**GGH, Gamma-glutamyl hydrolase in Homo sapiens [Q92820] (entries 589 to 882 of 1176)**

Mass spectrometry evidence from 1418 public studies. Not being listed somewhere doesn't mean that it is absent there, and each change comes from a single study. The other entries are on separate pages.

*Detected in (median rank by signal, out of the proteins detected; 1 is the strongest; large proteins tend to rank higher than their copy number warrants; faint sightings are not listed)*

  HGEK-16 gingival keratinocytes	#1600 of 3100 (1 study)
  frontal cortex	#1700 of 3700 (5 studies, 1000 to 2400)
  SW480 and SW620 cells	#1700 of 3700 (1 study)
  platelets	#1700 of 3500 (4 studies, 920 to 2100)
  Kasumi-1 cells	#1900 of 4500 (3 studies, 1600 to 2400)
  monocyte-derived mature dendritic cells (Homo sapiens with Human alphaherpesvirus 2)	#1800 of 3900 (1 study)
  HGEK-16 gingival keratinocytes (Homo sapiens with Aggregatibacter aphrophilus)	#1600 of 3300 (1 study)
  HFF cells infected with parasites (Toxoplasma gondii with Homo sapiens)	#1800 of 4000 (1 study)
  monocyte-derived mature dendritic cells	#1800 of 3900 (1 study)
  RT-112 cells	#1400 of 2600 (2 studies, 1200 to 1700)
  hippocampal graft (Homo sapiens with Mus musculus)	#2500 of 7600 (1 study)
  SW1990 cells	#2400 of 7000 (1 study)
  MDA-MB-231-LM2 cells	#2200 of 5600 (1 study)
  RPE1 cells	#2000 of 4600 (3 studies, 760 to 2000)
  soleus muscle	#2000 of 4700 (2 studies, 1900 to 2100)
  OECM-1 cells	#2400 of 6700 (1 study)
  ileum	#1700 of 3500 (1 study)
  skin fibroblasts	#1900 of 4300 (8 studies, middle half 1400 to 2200)
  OE33 cells	#2200 of 5500 (1 study)
  PSN1 cells	#2800 of 8900 (1 study)
  HFFF-TERT fibroblasts	#2400 of 6900 (2 studies, 2000 to 2900)
  CCRF-CEM cells	#1800 of 3600 (1 study)
  NALM-6 cells	#2700 of 8100 (1 study)
  HFFF-TERT fibroblasts (Homo sapiens with Vaccinia virus)	#2500 of 6900 (2 studies, 2100 to 2800)
  hippocampus	#1900 of 4100 (1 study)
  ovarian carcinoma	#2000 of 4400 (1 study)
  CHLA-266 cells	#1600 of 2700 (1 study)
  lung	#2200 of 5300 (6 studies, 1800 to 2500)
  LOUCY cells	#1800 of 3600 (1 study)
  intracellular in epithelial cells (Pseudomonas aeruginosa with Homo sapiens)	#1900 of 4200 (1 study)
  brainstem	#1900 of 4000 (1 study)
  mesenchymal stem cells	#2100 of 4800 (4 studies, 920 to 3900)
  SF188 cells	#1600 of 2800 (1 study)
  H1688 cells	#1400 of 2200 (1 study)
  Burkitt lymphoma tumor	#2100 of 4900 (1 study)
  GAMG cells	#2600 of 7000 (2 studies, 1700 to 3400)
  intestinal organoid monolayers (Homo sapiens with microbial community)	#2400 of 6300 (1 study)
  parietal cortex	#1900 of 3700 (1 study)
  olfactory neuroepithelial cells	#1700 of 2900 (1 study)
  mature monocyte-derived dendritic cells (Homo sapiens with human herpesvirus 2)	#1900 of 3800 (1 study)
  mature monocyte-derived dendritic cells	#1900 of 3800 (1 study)
  HFF-1 cells (Homo sapiens with Monkeypox virus)	#1700 of 3000 (1 study)
  ChiPS4 cells	#1900 of 3900 (1 study)
  lung microvascular endothelial cells	#2100 of 4600 (1 study)
  A431/CCKBR cells	#1800 of 3500 (1 study)
  A549 cells (Homo sapiens with Severe acute respiratory syndrome coronavirus 2)	#2000 of 4100 (4 studies, 1300 to 2500)
  HGEK-16 gingival keratinocytes (Homo sapiens with Aggregatibacter aphrophilus with Aggregatibacter actinomycetemcomitans)	#1800 of 3300 (1 study)
  pleura	#2300 of 5500 (1 study)
  D283 Med cells	#3100 of 9600 (1 study)
  meninges	#1800 of 3100 (1 study)
  MCF7-TR cells	#1800 of 3100 (1 study)
  NBL-S cells	#2000 of 3900 (1 study)
  SNU-387 cells	#2500 of 6300 (2 studies, 1700 to 3300)
  embryoid bodies	#2700 of 7200 (1 study)
  endothelial cells	#2100 of 4300 (1 study)
  HMy2.C1R cells	#2800 of 7700 (1 study)
  umbilical cord blood	#1500 of 2200 (1 study)
  N/TERT keratinocytes	#2200 of 4700 (1 study)
  dermal microvascular endothelial cells	#2600 of 6700 (2 studies, 2000 to 3200)
  MO3.13 cells	#1800 of 3200 (1 study)
  tumor interstitial fluid	#1500 of 2200 (1 study)
  olfactory mucosa	#1800 of 3300 (1 study)
  pancreatic neuroendocrine neoplasm	#2700 of 7000 (1 study)
  IMR-32 cells	#1800 of 3200 (1 study)
  Tig120 fibroblasts	#1900 of 3500 (1 study)
  keratinocytes	#2000 of 4000 (5 studies, 1400 to 2800)
  prostate	#2200 of 4700 (2 studies, 1500 to 2900)
  osteoblasts	#2700 of 7100 (1 study)
  foreskin fibroblasts	#1800 of 3000 (3 studies, 1100 to 2000)
  NCI-H1975 cells	#2900 of 7900 (1 study)
  RCC4 cells	#2600 of 6300 (1 study)
  hTERT RPE-1 cells	#2800 of 7100 (3 studies, 2100 to 3400)
  brain microvascular endothelial cells	#2400 of 5300 (3 studies, 1900 to 2400)
  UMRC-2 cells	#1600 of 2400 (1 study)
  HCCLM3 cells	#2500 of 5800 (1 study)
  carotid atherosclerotic plaque	#2200 of 4400 (1 study)
  dorsolateral prefrontal cortex	#1800 of 2800 (1 study)
  HaCaT cells	#2800 of 7100 (4 studies, 1700 to 3400)
  Huh1 cells	#2600 of 5900 (2 studies, 2000 to 3200)
  RD cells (Homo sapiens with Enterovirus A71)	#1700 of 2600 (1 study)
  bladder cancer cell lines	#2400 of 4900 (1 study)
  HEK293 Flp-In cells	#3100 of 8400 (1 study)
  brain	#2400 of 5100 (3 studies, 2400 to 2500)
  anterior lens capsule	#2500 of 5500 (1 study)
  luminal progenitor cells	#2600 of 5800 (1 study)
  H4 cells	#2400 of 5100 (1 study)
  PL-21 cells	#2600 of 5700 (1 study)
  low-grade serous ovarian cancer cells	#2000 of 3400 (1 study)
  A549-hACE2 cells	#2800 of 6700 (1 study)
  MKN45 cells	#1700 of 2400 (1 study)
  BeWo b30 cells	#2200 of 4000 (1 study)
  cultured breast cell line	#2900 of 6900 (1 study)
  KMS-34 cells	#2400 of 4700 (1 study)
  esophagus	#2400 of 4600 (4 studies, 940 to 3600)
  Huh-7 Lunet cells	#1800 of 2700 (1 study)
  Expi293F cells	#2000 of 3400 (1 study)
  COR-L24 cells	#3200 of 8500 (1 study)
  skeletal muscle	#2500 of 5100 (1 study)
  MDA-MB-231 cells	#2700 of 6000 (18 studies, middle half 2000 to 3400)
  iPSC-derived cardioids	#2400 of 4600 (1 study)
  ACH-3P cells	#1800 of 2600 (1 study)
  ME-1 cells	#2700 of 5800 (1 study)
  A549-hACE2 cells (Homo sapiens with Severe acute respiratory syndrome coronavirus 2)	#2900 of 6700 (1 study)
  BxPC-3 cells	#2100 of 3400 (2 studies)
  heart left ventricle	#3000 of 6800 (2 studies, 2900 to 3000)
  H1975 cells	#2000 of 3000 (1 study)
  SCaBER cells	#2700 of 5400 (1 study)
  pancreatic islets	#2500 of 4700 (1 study)
  TIG-3 cells	#3000 of 6700 (1 study)
  MOLT-16 cells	#2100 of 3400 (1 study)
  myocardium	#2900 of 6000 (1 study)
  premotor cortex	#2300 of 3700 (1 study)
  HSC-6 cells	#2100 of 3200 (1 study)
  A1847 cells	#2500 of 4400 (1 study)
  SK-N-BE(2)-C cells	#2600 of 4700 (1 study)
  PEO1 cells	#3000 of 6300 (1 study)
  occipital cortex	#2300 of 3800 (1 study)
  451Lu cells	#2400 of 4000 (1 study)
  143B cells	#2600 of 4500 (1 study)
  exocrine pancreas	#2900 of 5800 (2 studies, 2700 to 3200)
  KURAMOCHI cells	#2800 of 5100 (1 study)
  synovial membrane	#3200 of 7000 (1 study)
  meibomian gland carcinoma cells	#2400 of 3800 (1 study)
  ECRF24 cells	#2300 of 3300 (1 study)
  urothelial cells	#3400 of 7500 (1 study)
  paraganglioma	#2300 of 3500 (1 study)
  jejunal mucosa	#3200 of 6400 (1 study)
  NLF cells	#2400 of 3600 (1 study)
  LM2 cells	#3400 of 7400 (1 study)
  temporal cortex	#2900 of 5300 (1 study)
  OCI-Ly1 cells	#3600 of 7900 (1 study)
  CHME3 cells	#2500 of 3800 (1 study)
  urothelial cells (Homo sapiens with BK polyomavirus)	#3500 of 7500 (1 study)
  oral squamous cell carcinoma	#2800 of 4600 (1 study)
  NT2-D1 cells	#2900 of 4800 (1 study)
  DU145 cells	#3300 of 6000 (1 study)
  temporal lobe	#2600 of 3800 (1 study)
  A2780 cells	#3700 of 7300 (3 studies, 2600 to 3900)
  NCI-H292 cells	#3500 of 6000 (1 study)
  tumor	#3600 of 6200 (1 study)
  HaCaT cells (Homo sapiens with Human alphaherpesvirus 1)	#3500 of 5800 (1 study)
  right atrium	#3400 of 5300 (1 study)
  KM12 cells	#3400 of 5500 (2 studies, 2800 to 4000)
  VL-17A cells	#3700 of 6100 (1 study)
  1321N1 cells	#5000 of 11000 (1 study)
  left atrium	#3500 of 5300 (1 study)
  HUVEC-CS cells	#3700 of 5900 (1 study)
  MIA PaCa-2 cells	#3800 of 6100 (7 studies, 950 to 5000)
  pancreas	#4000 of 6300 (2 studies, 3800 to 4100)
  Flp-In 293 cells	#4400 of 7700 (1 study)
  ovarian clear cell carcinoma cells	#4000 of 6100 (1 study)
  left ventricle	#4200 of 6700 (2 studies, 3700 to 4700)
  EGI-1 cells	#4000 of 5800 (1 study)
  RC-K8 cells	#5000 of 7800 (1 study)
  MD55A3 cells	#5100 of 7700 (1 study)

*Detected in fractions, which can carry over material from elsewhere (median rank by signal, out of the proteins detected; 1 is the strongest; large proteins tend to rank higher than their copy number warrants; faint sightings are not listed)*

  HEK293T cells, lysosomes	#13 of 2700 (1 study)
  K562 cells, lysosomes	#16 of 3700 (1 study)
  SW480 cells, culture medium	#26 of 3700 (2 studies, 24 to 27)
  colorectal cancer organoids, culture medium	#38 of 3700 (1 study)
  RKO cells, culture medium	#47 of 2200 (1 study)
  LS1034 cells, culture medium	#84 of 5700 (1 study)
  H3255 cells, culture medium	#38 of 840 (1 study)
  substantia nigra pars compacta, neuromelanin granules	#50 of 1200 (1 study)
  A549 cells, late endosomes (Homo sapiens with Influenza A virus)	#130 of 7200 (1 study)
  NCI-H2081 cells, culture medium	#57 of 1400 (1 study)
  HBEC3-KT cells, culture medium	#34 of 460 (1 study)
  IMR-90 cells, lysosomes	#60 of 1300 (1 study)
  DiFi cells, supermeres	#55 of 1100 (2 studies, 32 to 78)
  dental calculus, insoluble fraction (microbial community with Homo sapiens)	#30 of 290 (1 study)
  NB-19 cells, culture medium	#49 of 750 (1 study)
  colorectal cancer cell lines, culture medium	#130 of 4100 (1 study)
  HCC4018 cells, culture medium	#77 of 1500 (1 study)
  K562 cells, lysosomal insoluble fraction	#130 of 3600 (1 study)
  KM12L4a cells, culture medium	#120 of 2700 (1 study)
  substantia nigra, neuromelanin granules	#93 of 1800 (1 study)
  A431 cells, culture medium	#77 of 1100 (1 study)
  LoVo cells, culture medium	#110 of 2100 (1 study)
  HCC4011 cells, culture medium	#71 of 850 (1 study)
  COLO 205 cells, culture medium	#120 of 2200 (1 study)
  Huh7 cells, culture medium	#100 of 1400 (1 study)
  MDA-MB-231 cells, culture medium	#150 of 2700 (3 studies, 51 to 230)
  Kelly cells, culture medium	#74 of 690 (1 study)
  MHCC97L cells, culture medium	#94 of 1100 (1 study)
  endometrial stromal cells, culture medium	#72 of 620 (1 study)
  pancreatic ductal adenocarcinoma cells, secretome	#160 of 3100 (1 study)
  HEK293 cells, culture medium	#130 of 1900 (2 studies, 30 to 230)
  kidney tubulointerstitium, extracellular matrix-enriched fraction	#120 of 1500 (1 study)
  MIA PaCa-2 cells, culture medium	#150 of 2500 (3 studies, 25 to 320)
  HEK293T cells, culture medium	#120 of 1600 (1 study)
  lung cancer cell lines, culture medium	#200 of 4100 (1 study)
  SUIT-2 cells, culture medium	#140 of 1900 (1 study)
  K562 cells, mitochondria insoluble fraction	#170 of 2700 (1 study)
  iPSC-derived cardiomyocytes, culture medium	#130 of 1500 (1 study)
  iPSC-derived motor neurons, synaptosomes	#210 of 3300 (1 study)
  HUVEC, culture medium	#210 of 3100 (1 study)
  A549 cells, culture medium	#220 of 2900 (2 studies, 97 to 340)
  PANC-1 cells, culture medium	#160 of 1600 (3 studies, 19 to 360)
  pancreatic cancer cell lines, culture medium	#220 of 2900 (2 studies, 120 to 330)
  WI-26 fibroblasts, culture medium	#180 of 2000 (1 study)
  PC-3 cells, extracellular vesicles	#250 of 3600 (1 study)
  ASC52telo cells, extracellular vesicles	#260 of 3700 (1 study)
  H1975 cells, culture medium	#130 of 920 (2 studies, 36 to 230)
  Caco-2 cells, culture medium	#200 of 2100 (2 studies, 86 to 320)
  MDA-MB-468 cells, culture medium	#220 of 2400 (1 study)
  H1703 cells, culture medium	#150 of 1100 (1 study)
  urine, extracellular vesicles	#160 of 1300 (8 studies, middle half 120 to 190)
  BxPC-3 cells, culture medium	#230 of 2600 (1 study)
  SW480 cells, extracellular vesicles	#210 of 2000 (1 study)
  metastatic melanoma tissue, extracellular vesicles	#360 of 6000 (1 study)
  hTERT-RPE1 cells, culture medium	#110 of 540 (1 study)
  cancer-associated fibroblasts, culture medium	#310 of 4100 (1 study)
  SW1573 cells, culture medium	#160 of 970 (1 study)
  1411H cells, culture medium	#160 of 990 (1 study)
  primary NK cells, extracellular vesicles	#210 of 1700 (1 study)
  HT-29 cells, culture medium	#240 of 2200 (1 study)
  keratinocytes, culture medium	#200 of 1400 (2 studies, 180 to 210)
  HCT116 cells, culture medium	#260 of 2400 (2 studies, 210 to 310)
  blood plasma, depleted of abundant proteins	#180 of 1000 (12 studies, middle half 170 to 220)
  bone marrow mesenchymal stromal cells, culture medium	#250 of 1900 (1 study)
  HEK293T cells, mitochondria	#300 of 2800 (1 study)
  fibroblasts, culture medium	#200 of 1300 (1 study)
  HaCaT cells, culture medium	#170 of 890 (2 studies, 130 to 200)
  H2228 cells, culture medium	#210 of 1300 (1 study)
  HPDE H6c7 cells, culture medium	#130 of 510 (1 study)
  HNSCC cell lines, culture medium	#320 of 3000 (1 study)
  spinal microtissues, culture medium	#170 of 830 (1 study)
  skin, amyloid fibril extract	#270 of 1900 (1 study)
  dental pulp stem cells, culture medium	#300 of 2300 (1 study)
  pancreatic cancer stem cells, culture medium	#230 of 1400 (1 study)
  A549 cells, early endosomes (Homo sapiens with Influenza A virus)	#540 of 7400 (1 study)
  OMM2.5 cells, extracellular vesicles	#250 of 1600 (1 study)
  HepG2 cells, mitochondria	#260 of 1700 (1 study)
  cerebrospinal fluid, depleted of abundant proteins	#240 of 1400 (2 studies, 180 to 300)
  HCC4006 cells, culture medium	#190 of 850 (1 study)
  breast cancer cell lines, culture medium	#250 of 1500 (1 study)
  stem cells from human exfoliated deciduous teeth, culture medium	#300 of 2100 (1 study)
  MCF-7 cells, culture medium	#160 of 580 (1 study)
  blood serum, depleted of abundant proteins	#210 of 960 (4 studies, 160 to 280)
  HepG2 cells, culture medium	#230 of 1100 (1 study)
  MCF-7 cells, extracellular vesicles	#300 of 2000 (1 study)
  HEK293F cells, microsomes	#400 of 3500 (1 study)
  cerebral organoids, extracellular vesicles	#250 of 1300 (1 study)
  SH-SY5Y cells, mitochondria	#380 of 3000 (1 study)
  H1650 cells, culture medium	#190 of 730 (1 study)
  breast fibroblasts, extracellular vesicles	#250 of 1100 (1 study)
  AMO-1 cells, cell surface	#440 of 3400 (1 study)
  glioblastoma cells, culture medium	#360 of 2300 (2 studies, 160 to 560)
  K562 cells, mitochondria soluble fraction	#350 of 2200 (1 study)
  glioblastoma cells, mitochondria-associated membranes	#660 of 7500 (1 study)
  SEM cells, cell surface	#370 of 2400 (1 study)
  3D bone model, culture medium	#360 of 2300 (1 study)
  mesenchymal stem cells, culture medium	#240 of 950 (1 study)
  JEG-3 cells, extracellular vesicles	#320 of 1600 (1 study)
  HPDE cells, culture medium	#350 of 2000 (1 study)
  AC16 cells, extracellular vesicles	#360 of 2000 (1 study)
  LN-308 cells, culture medium	#260 of 1100 (1 study)
  pancreatic cancer cells, culture medium	#290 of 1300 (1 study)
  myotubes, culture medium	#400 of 2500 (1 study)
  H522 cells, culture medium	#280 of 1300 (1 study)
  THP-1 cells, culture medium	#360 of 2000 (1 study)
  mesenchymal stromal cells, extracellular vesicles	#380 of 2200 (1 study)
  HEK293 cells, mitochondria	#470 of 3100 (6 studies, 290 to 1100)
  JEG-3 cells, extracellular vesicles (Homo sapiens with Zika virus)	#340 of 1600 (1 study)
  DiFi cells, extracellular nanoparticles	#310 of 1300 (1 study)
  U2OS cells, mitochondrial membranes	#520 of 3600 (1 study)
  HBEC34-KT cells, culture medium	#330 of 1400 (1 study)
  HS-5 cells, culture medium	#400 of 1900 (1 study)
  RS4;11 cells, cell surface	#480 of 2600 (1 study)
  neuroblastoma tumoroids, culture medium	#320 of 1200 (1 study)
  HCT116 cells, membranes	#570 of 3800 (1 study)
  LNCaP cells, extracellular vesicles	#580 of 3800 (1 study)
  AsPC-1 cells, culture medium	#340 of 1300 (1 study)
  cerebrospinal fluid, bead-enriched fraction	#370 of 1500 (1 study)
  LoVo cells, extracellular vesicles	#420 of 2000 (1 study)
  BV-173 cells, cell surface	#490 of 2500 (1 study)
  induced pluripotent stem cells, culture medium	#390 of 1600 (1 study)
  U2OS cells, mitochondria	#450 of 2100 (1 study)
  brain microvascular endothelial cells, culture medium	#420 of 1700 (1 study)
  SH-SY5Y cells, plasma membrane	#710 of 4600 (1 study)
  fibroblasts, organelles	#860 of 6700 (1 study)
  brain microvascular endothelial cells, extracellular vesicles	#500 of 2200 (2 studies, 440 to 570)
  Man-13 embryonic stem cells, culture medium	#520 of 2300 (1 study)
  aorta, heparin cation exchange peak	#470 of 1900 (1 study)
  TOM-1 cells, cell surface	#530 of 2300 (1 study)
  PLB-985 cells, extracellular vesicles (Homo sapiens with Aspergillus fumigatus)	#440 of 1500 (1 study)
  bronchial epithelial cells, mucus	#700 of 4000 (1 study)
  engineered vascular tissue, soluble extract	#1000 of 8100 (1 study)
  MOLM-13 cells, mitochondria	#520 of 2100 (1 study)
  NBL-S cells, plasma membrane	#800 of 4800 (1 study)
  nasal epithelial cells, mucus	#720 of 4000 (1 study)
  KBM-7 cells, chromatin	#660 of 3200 (1 study)
  fetal cortex cerebroids, cellular CHAPS-soluble fraction	#600 of 2700 (1 study)
  SUP-B15 cells, cell surface	#560 of 2300 (1 study)
  IMR-90 cells, soluble fraction	#990 of 7100 (1 study)